Title: ZNF483 (Zinc finger protein 483), Homo sapiens

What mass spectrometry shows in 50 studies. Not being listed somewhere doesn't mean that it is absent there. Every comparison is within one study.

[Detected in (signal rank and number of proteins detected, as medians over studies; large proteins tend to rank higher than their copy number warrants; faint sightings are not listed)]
- embryoid bodies	rank 1400 of 9500 (1 study)
- pluripotent stem cells	rank 1200 of 5600 (1 study)
- NT2-D1 cells	rank 1800 of 4800 (1 study)
- embryonic stem cells	rank 2300 of 7200 (5 studies, 1700 to 4900)
- trophectoderm-like cells	rank 2800 of 8600 (1 study)
- dentate gyrus	rank 2300 of 4900 (1 study)
- induced pluripotent stem cells	rank 2900 of 7800 (13 studies, middle half 2500 to 3400)
- ChiPS4 cells	rank 2100 of 3900 (1 study)
- VCaP cells	rank 3600 of 7100 (1 study)
- HT-29 cells	rank 3600 of 6800 (1 study)
- Flp-In T-REx 293 cells	rank 4000 of 8300 (1 study)
- foreskin fibroblasts	rank 4500 of 9000 (1 study)
- prefrontal cortex	rank 4600 of 8500 (1 study)
- cerebral organoids	rank 3800 of 5400 (1 study)
- iPSC-derived cardiomyocytes	rank 5700 of 11000 (1 study)
- RKO cells	rank 4600 of 7000 (1 study)
- HEK293 cells	rank 5300 of 9000 (5 studies, 810 to 6100)
- Merkel cell carcinoma xenograft tumor (Homo sapiens with Mus musculus)	rank 6600 of 11000 (1 study)

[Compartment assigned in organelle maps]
- nucleus	NCI-H1975 cells, NCI-H2009 cells, NCI-H727 cells, Flp-In 293 cells

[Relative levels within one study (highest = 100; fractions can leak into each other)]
- induced pluripotent stem cells 100, HT-29 cells 42, RKO cells 24
- embryonic stem cells 100, embryoid bodies 55, foreskin fibroblasts 39
- embryonic stem cells 100, embryoid bodies 42, foreskin fibroblasts 35

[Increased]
- 5 µM FRB44 vs untreated — patient-derived GNS166 glioma stem cells cultured as adherent neural stem cell cultures — 1.8× (n=4)
- iPSC 201B7 vs parental dermal fibroblasts — human induced pluripotent stem cells 201B7 vs human dermal fibroblasts HDF1388 in culture — quantified only in iPSC (n=3)
- passage 0 vs day 17 of differentiation — human induced pluripotent stem cells differentiated into keratinocytes in culture — 13× (n=5)
- large cell neuroendocrine carcinoma vs adenocarcinoma — early-stage non-small cell lung cancer tumours — 1.4× (n=10)

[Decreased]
- cortical organoids (IDMA medium) vs undifferentiated iPSCs — 10-week cortical organoids differentiated from human induced pluripotent stem cells vs human induced pluripotent stem cells (UCLiOO017-A-1 line) — quantified only in iPSC (n=3)
- embryoid bodies vs iPSCs — embryoid bodies differentiated from human hi12 iPSCs vs human hi12 induced pluripotent stem cells — 3.9× (n=3)
- embryoid body differentiation vs undifferentiated stem cells — embryoid bodies differentiated from human H9 embryonic stem cells vs human H9 embryonic stem cells — 1.8× (n=3)
- embryoid body differentiation vs undifferentiated stem cells — embryoid bodies differentiated from human HS980 embryonic stem cells vs human HS980 embryonic stem cells — 2.4× (n=3)
- auxin-induced UPF1 depletion (15 h) vs DMSO — human HCT116 cells with auxin-inducible degron-tagged UPF1 — 1.6× (n=5)
- auxin-induced UPF1 depletion (18 h) vs DMSO — human HCT116 cells with auxin-inducible degron-tagged UPF1 — 1.8× (n=5)
- auxin-induced UPF1 depletion (24 h) vs DMSO — human HCT116 cells with auxin-inducible degron-tagged UPF1 — 1.8× (n=4)
- E326K GCase overexpression vs empty vector — human Flp-In T-REx HEK293 cells inducibly expressing V5-FLAG-tagged GCase or empty vector — 1.6× (n=2)
- hypoxia (1% O2, 1 week) vs normoxia (21% O2) — human HEK293 wild-type cells — 1.7× (n=3)
- induced hepatocytes vs iPSCs, both control — induced hepatocytes differentiated from human iPSCs in culture vs human induced pluripotent stem cells — 15× (n=5)
- Ngn2-induced neurons (18 days) vs hiPSCs — human hiPSC-derived Ngn2-induced neurons vs human hiPSCs — 29× (n=2)
- day 1 vs day 0 of neuronal differentiation — H9 human embryonic stem cells differentiating into induced neurons by NGN2 induction — 3.5× (n=2)
- day 2 vs day 0 of neuronal differentiation — H9 human embryonic stem cells differentiating into induced neurons by NGN2 induction — 5.2× (n=2)
- day 4 vs day 0 of neuronal differentiation — H9 human embryonic stem cells differentiating into induced neurons by NGN2 induction — 5.4× (n=2)
- day 6 vs day 0 of neuronal differentiation — H9 human embryonic stem cells differentiating into induced neurons by NGN2 induction — 6.9× (n=2); this study has 3 more such comparisons
- day 14 of neuronal induction vs undifferentiated iPSCs — human iPSC-derived cells carrying doxycycline-inducible NGN2, cultured feeder-free — 16× (n=3)
- iPSC-derived endothelial cells (day 21) vs undifferentiated iPSCs — human iPSC-derived endothelial cells vs human induced pluripotent stem cells — quantified only in iPSC (n=3)
- day 17 of differentiation vs day 0 — human induced pluripotent stem cells differentiated into keratinocytes in culture — 3.1× (n=5)
- day 3 of neuronal differentiation vs undifferentiated iPSCs — human KOLF2.1J iPSCs differentiated into neurons in culture — 9.2× (n=5)
- day 7 of neuronal differentiation vs undifferentiated iPSCs — human KOLF2.1J iPSCs differentiated into neurons in culture — 8.8× (n=5)
- day 10 of neuronal differentiation vs undifferentiated iPSCs — human KOLF2.1J iPSCs differentiated into neurons in culture — 15× (n=5)
- day 14 of neuronal differentiation vs undifferentiated iPSCs — human KOLF2.1J iPSCs differentiated into neurons in culture — 16× (n=5); this study has 2 more such comparisons
- day 1 vs day 0 of doxycycline-induced NGN3 differentiation — human NGN3-inducible iPSC-derived neurons (NGN3m line) differentiated in culture — 4.1× (n=3)
- day 3 vs day 0 of doxycycline-induced NGN3 differentiation — human NGN3-inducible iPSC-derived neurons (NGN3m line) differentiated in culture — quantified only in Day 0 (n=3)
- day 5 vs day 0 of doxycycline-induced NGN3 differentiation — human NGN3-inducible iPSC-derived neurons (NGN3m line) differentiated in culture — quantified only in Day 0 (n=3)
- day 4 of differentiation vs day 0 iPSCs — human Ff-I01 iPSCs differentiated into hepatocyte-like cells in 2D culture — 3.8× (n=2)
- day 7 of differentiation vs day 0 iPSCs — human Ff-I01 iPSCs differentiated into hepatocyte-like cells in 2D culture — 1.7× (n=3)
- day 9 of differentiation vs day 0 iPSCs — human Ff-I01 iPSCs differentiated into hepatocyte-like cells in 2D culture — 1.9× (n=3)
- day 11 of differentiation vs day 0 iPSCs — human Ff-I01 iPSCs differentiated into hepatocyte-like cells in 2D culture — 3.7× (n=3); this study has 3 more such comparisons
- neural progenitor cells vs pluripotent stem cells — neural progenitor cells differentiated from human induced pluripotent stem cells vs human induced pluripotent stem cells — quantified only in iPSC (n=6)
- differentiation for 10 days vs undifferentiated, wild type — human SH-SY5Y neuroblastoma cells — 2.2× (n=3)
- 2% DMSO vs N2B27 medium without DMSO — human naive pluripotent stem cells differentiated in 2D culture toward trophectoderm — 2.6×
- 1 nM R1881 for 14 h vs DMSO — human VCaP prostate cancer cells after 2 days in hormone-deprived medium — 2× (n=3)

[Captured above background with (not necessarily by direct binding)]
- ADAR1 p110 wild-type bait vs GFP control bait, no interferon — tagged-bait pull-downs from human Flp-In T-REx 293 cells — quantified only in p110 WT untreated (n=3)
- FLAG-SCRIB pull-down vs control pull-down — anti-FLAG pull-downs from human HEK293T cells — quantified only in SCRIB bait (n=9)
- Flag-YTHDC1 pull-down vs empty vector pull-down — anti-FLAG pull-downs from human HEK293T cells — quantified only in YTHDC1 WT (n=3)

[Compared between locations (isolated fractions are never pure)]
- foreskin fibroblasts vs H9 embryonic stem cells — Homo sapiens — 2.6× lower (n=3)
- foreskin fibroblasts vs HS980 embryonic stem cells — Homo sapiens — 2.9× lower (n=3)
- HT-29 cells vs iPSCs — Homo sapiens — 2.4× lower (n=3)
- HUVECs vs iPSCs — Homo sapiens — quantified only in iPSC (n=3)
- hiPS cells vs HEK293 cells, both carrying inducible KRAB-dCas9 — Homo sapiens — 9.6× higher (n=3)
- nucleus vs cytosol — human neural stem cells — 1.6× higher (n=4)
- RKO cells vs iPSCs — Homo sapiens — 4.2× lower (n=3)

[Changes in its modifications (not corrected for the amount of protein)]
- S305 phosphorylation (Q8TF39): 8 days vs 0 min of differentiation — human pluripotent stem cells differentiating into cerebral organoids — 1.4× lower (n=4)
- S434 phosphorylation (Q8TF39): 4 days vs 0 min of differentiation — human pluripotent stem cells differentiating into cerebral organoids — 1.3× lower (n=4)
- S434 phosphorylation (Q8TF39): 8 days vs 0 min of differentiation — human pluripotent stem cells differentiating into cerebral organoids — 1.9× lower (n=4)